ffh Signal recognition particle protein in Bacillus subtilis

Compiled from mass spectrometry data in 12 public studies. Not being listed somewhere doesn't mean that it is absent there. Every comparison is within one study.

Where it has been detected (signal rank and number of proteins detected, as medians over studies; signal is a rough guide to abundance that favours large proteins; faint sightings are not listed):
pellicle biofilm  no. 410 of 2500 (1 study)
spores  no. 360 of 1500 (2 studies, 170 to 550)
cultured cells  no. 410 of 1700 (8 studies, middle half 330 to 430)
spores and germinating cells  no. 720 of 1500 (1 study)

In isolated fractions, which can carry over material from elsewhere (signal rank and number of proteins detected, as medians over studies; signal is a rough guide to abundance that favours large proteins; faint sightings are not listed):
cultured cells, soluble fraction  no. 420 of 1700 (1 study)

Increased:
20 h vs 8 h of biofilm growth, in pellicle biofilm of Bacillus subtilis NCIB 3610: 1.6× (n=3)
32 h vs 8 h of biofilm growth, in pellicle biofilm of Bacillus subtilis NCIB 3610: 1.6× (n=3)